== Culture medium metabolites of tamoxifen-treated mouse Pfa1 fibroblasts with versus without ferrostatin-1 at 48 hours ==

Tamoxifen deletes GPX4 in Pfa1 mouse embryonic fibroblasts and causes ferroptosis, which ends in rupture of the plasma membrane. Ferrostatin-1, a lipid radical-trapping antioxidant, prevents this death. Supernatants from cultures given tamoxifen plus ferrostatin-1 for 48 hours were compared with supernatants from cultures given tamoxifen alone.

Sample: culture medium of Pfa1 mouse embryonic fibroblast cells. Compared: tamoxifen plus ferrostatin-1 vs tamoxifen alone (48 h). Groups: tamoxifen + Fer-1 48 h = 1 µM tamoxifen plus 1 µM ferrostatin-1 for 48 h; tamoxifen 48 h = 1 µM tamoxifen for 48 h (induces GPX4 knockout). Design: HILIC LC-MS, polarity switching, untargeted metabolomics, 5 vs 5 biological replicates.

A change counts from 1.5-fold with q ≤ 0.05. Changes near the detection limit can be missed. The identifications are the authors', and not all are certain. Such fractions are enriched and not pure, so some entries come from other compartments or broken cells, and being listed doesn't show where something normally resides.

Of 124 compounds tested, none was higher and 1 lower in “tamoxifen + Fer-1 48 h” than in “tamoxifen 48 h”.

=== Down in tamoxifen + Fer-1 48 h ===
  CDP-choline  2.1x

CDP-choline is lower when ferrostatin-1 prevents death. This fits release of this intracellular phospholipid precursor from cells whose membranes have ruptured.